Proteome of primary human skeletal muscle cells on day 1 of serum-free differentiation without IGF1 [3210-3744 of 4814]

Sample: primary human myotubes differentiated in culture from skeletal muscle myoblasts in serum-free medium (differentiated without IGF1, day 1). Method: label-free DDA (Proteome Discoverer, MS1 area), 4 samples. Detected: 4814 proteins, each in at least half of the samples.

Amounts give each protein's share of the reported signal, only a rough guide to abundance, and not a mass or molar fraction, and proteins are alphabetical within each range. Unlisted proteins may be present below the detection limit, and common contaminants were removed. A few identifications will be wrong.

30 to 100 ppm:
• AAK1
• AARSD1
• ABCF3
• ABI2
• ACADS
• ACP2
• ADAM17
• ADAM9
• AEBP1
• AFG2A
• AGTRAP
• AKT2
• ALDH16A1
• ALDH2
• ALDH3B1
• ANO6
• ANXA10
• ARHGAP35
• ARHGEF1
• ARIH1
• ARK2N
• ARL15
• ARL2
• ARL8A
• ASH2L
• ATG4B
• ATG5
• BAG1
• BCAS2
• BCKDK
• BET1L
• BRD3
• BUD31
• C8orf82
• CACNA2D1
• CAPN5
• CAPN7
• CASP7
• CBL
• CCDC22
• CCDC93
• CD274
• CD55
• CDC27
• CDC34
• CDK11A
• CDK4
• CDKN2AIP
• CELF1
• CEPT1
• CERS6
• CERT1
• CGGBP1
• CHCHD1
• CLN5
• COG5
• COG6
• COL5A1
• COMMD8
• COQ8A
• COX11
• CPS1
• CRYL1
• CSNK1D
• CSTF3
• CYP20A1
• CYP27A1
• CYTH2
• DBT
• DDI2
• DECR2
• DNAJA3
• DNAJC11
• DPF2
• ECE1
• ECM1
• EFEMP2
• EI24
• EIF1
• EML1
• EML3
• EPG5
• EPS8L2
• ETFDH
• EXOSC1
• EXOSC2
• EXOSC3
• EXOSC8
• FABP5
• FAF1
• FAM234A
• FKBP1A
• FNBP1L
• FTO
• GCC2
• GET4
• GFM1
• GGPS1
• GIGYF2
• GIT2
• GLRX
• GLT8D1
• GNAI1
• GOLGA1
• GOLGA2
• GOLGA3
• GOLT1B
• GPX7
• GSTT1
• GTF2A2
• GTPBP1
• HEMK2
• HIP1
• HSPB3
• ICAM1
• IKBKB
• IQGAP3
• IQSEC1
• ITGA11
• ITM2C
• JPH2
• JPH3
• KATNAL1
• KDELR3
• KGD4
• KPNA6
• LACTB2
• LAGE3
• LANCL2
• LEMD3
• LGALS8
• LIMCH1
• LLGL1
• LPXN
• MAIP1
• MAN1B1
• MARCHF5
• MBD2
• MBNL1
• MDP1
• ME1
• MECP2
• MELTF
• MEMO1
• MFAP1
• MICOS13
• MICU1
• MICU2
• MINPP1
• MIX23
• MOB1A
• MOB2
• MRPL19
• MRPL30
• MRPL33
• MRPL4
• MRPL55
• MRPS35
• MRPS6
• MRPS7
• MRRF
• MSH2
• MT-ND1
• MTA2
• MTMR2
• MTR
• NAA20
• NAPRT
• NAT10
• NCAPD2
• NCOA5
• NDUFA8
• NDUFAF7
• NECAP1
• NEDD4
• NELFA
• NEMF
• NF2
• NFKB1
• NID1
• NIFK
• NIP7
• NMD3
• NME3
• NOC3L
• NOMO2
• NPM3
• NQO2
• NUP107
• NUP62
• OARD1
• OBSCN
• OLFML2B
• OS9
• OSBPL3
• OVCA2
• PANK4
• PARP4
• PBK
• PCID2
• PDE6D
• PDK2
• PELP1
• PEX11B
• PHF6
• PHLDB1
• PHLDB2
• PHYH
• PIGK
• PIP4P2
• PLCG1
• PNKP
• PNPT1
• POLR2B
• POP1
• PPP1R21
• PPP2R5E
• PPP4R2
• PPP6R1
• PRKACB
• PRKCD
• PSD3
• PTCD3
• PTP4A1
• PTRH2
• PTX3
• PXDN
• QRICH1
• RAB31
• RABGGTA
• RABGGTB
• RABL3
• RAP2C
• RAVER1
• RBM22
• RBM26
• RETSAT
• RHOT1
• RHOT2
• ROCK1
• RPA3
• RPAP3
• RPE
• RPL7L1
• RRP9
• RTF2
• RWDD4
• SAFB2
• SCLY
• SCYL2
• SEC23B
• SEC24B
• SENP3
• SHOC2
• SIN3A
• SIPA1L1
• SLC16A2
• SLC2A3
• SLC31A1
• SMAD3
• SMARCA1
• SMARCE1
• SNW1
• SNX21
• SNX4
• SNX8
• SPC25
• SPECC1L
• SPPL2A
• SREK1
• SRGAP1
• SRPK1
• SRSF11
• STAG2
• STAM2
• STIM1
• STK26
• STRIP1
• STRN3
• STUB1
• STX16
• STX6
• STXBP1
• STXBP5
• SUN1
• SYNPO
• SYNPO2L
• TACC1
• TACO1
• TAP2
• TAX1BP3
• TBC1D17
• TBC1D2B
• TBRG4
• TEX264
• THBS2
• TIMM17B
• TMCO3
• TMEM256
• TMEM65
• TMT1B
• TOMM34
• TOR1A
• TPBG
• TRIM32
• TRIR
• TRPV2
• TUBGCP2
• TXNL4A
• TYMP
• UACA
• UBE3A
• UBFD1
• UCK2
• UNC119B
• UPRT
• USP47
• UTP15
• VAMP7
• VIPAS39
• VPS26C
• VRK1
• VTI1B
• WASH2P
• WDR12
• WIPF1
• WLS
• WNT5A
• XPO4
• YAP1
• YES1
• YLPM1
• ZNF428
• ZNF622

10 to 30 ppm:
• ABCD1
• ABR
• ACAP2
• ADCY7
• AGL
• AKR1C2
• ANKS1A
• AP1S2
• AP4E1
• ARFGEF1
• ARHGAP18
• ARHGAP29
• BABAM1
• BAG5
• BLOC1S6
• BMS1
• BNIP3L
• BRD4
• BRI3BP
• CCDC134
• CCDC50
• CD36
• CDKN2C
• CEBPZ
• CERCAM
• CHD2
• CHP1
• CIAO2B
• CKMT2
• CLPB
• CLPTM1
• CNOT9
• COL14A1
• CORO7
• CRLF3
• CYP51A1
• DCP1A
• DHCR7
• DNAJB2
• DNAJC1
• DNAJC13
• DNAJC17
• DNAJC2
• DOCK5
• DPCD
• DPY19L1
• DPY30
• DUT
• DVL3
• DYNLL2
• EEF2K
• EIF2B4
• EIF4G3
• ENSA
• EOGT
• EPM2AIP1
• EXOSC10
• FADS3
• FAM91A1
• FMC1
• FMNL3
• FNBP1
• FNDC3A
• FTL
• GABPA
• GEMIN5
• GOLIM4
• GPR176
• GPRC5B
• GRSF1
• GSPT2
• GTF2B
• GTF2E2
• HNMT
• HOOK2
• HPF1
• HSPA12A
• HSPA13
• KIAA2013
• KIF13B
• KIFC3
• KLC2
• KRR1
• LPCAT3
• LSM14B
• MAN2B1
• MAN2B2
• METTL3
• MFF
• MGAT2
• MRPL14
• MRPL34
• MRPS11
• MRPS2
• MRPS27
• MRPS31
• MRPS34
• MRPS9
• MTFR1L
• MTSS2
• MVB12A
• MYL1
• MYO18B
• MYO1D
• NAA35
• NARS2
• NAV1
• NCBP3
• NCDN
• NOB1
• NOTCH2
• NOTCH3
• NUBP1
• NXT1
• OBSL1
• OCRL
• OSBPL2
• PALM
• PARD3
• PCDHGC3
• PCYT2
• PEG10
• PEX5
• PHC2
• PHLDA3
• PIK3R4
• PIP4K2B
• POSTN
• PPIE
• PPIG
• PPM1B
• PPOX
• PPP1R13L
• PPP3CB
• PREB
• PROCR
• PRXL2B
• PSMG2
• PTER
• PTPRS
• PUS7
• RAB3GAP2
• RBMXL1
• RETREG2
• RFC3
• RFC5
• RFK
• RFT1
• RING1
• RNF214
• RPP30
• RPP38
• RPTOR
• RUSF1
• SDF4
• SEMA3C
• SERF2
• SESTD1
• SETD7
• SH3BGRL
• SLC27A1
• SLC30A9
• SLC35A4
• SLC35F6
• SLC41A3
• SLC4A4
• SLC4A7
• SMC4
• SORT1
• SPIN1
• STARD7
• STK10
• STX18
• STX2
• SUOX
• SURF6
• SVIL
• TBC1D2
• TBCC
• TBCEL
• TERF2IP
• TK2
• TMEM134
• TMEM208
• TMT1A
• TNFRSF10D
• TNNC1
• TNPO2
• TOP2A
• TRAPPC8
• TRNT1
• TTC4
• TUBGCP3
• UBAC1
• UBL5
• UGGT2
• USP15
• USP8
• VPS41
• WASHC2A
• ZC3HAV1L